Title: MMP2 72 kDa type IV collagenase in Equus caballus

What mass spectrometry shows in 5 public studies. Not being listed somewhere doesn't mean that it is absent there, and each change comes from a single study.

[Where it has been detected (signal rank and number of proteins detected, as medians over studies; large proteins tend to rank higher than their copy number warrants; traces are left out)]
• seminal plasma — #98 of 550 (1 study)
• myofibroblasts — #540 of 3200 (1 study)
• superficial digital flexor tendon — #1300 of 4600 (1 study)
• common digital extensor tendon — #1300 of 3800 (1 study)
• endometrium — #1300 of 2000 (1 study)
• deep digital flexor tendon — #1900 of 3900 (1 study)
• articular cartilage — #1800 of 3000 (1 study)

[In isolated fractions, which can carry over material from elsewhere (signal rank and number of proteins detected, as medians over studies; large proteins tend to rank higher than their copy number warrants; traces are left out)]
• co-culture, culture medium — #16 of 600 (1 study)
• myofibroblasts, culture medium — #17 of 610 (1 study)
• endometrial mesenchymal stem cells, culture medium — #29 of 230 (1 study)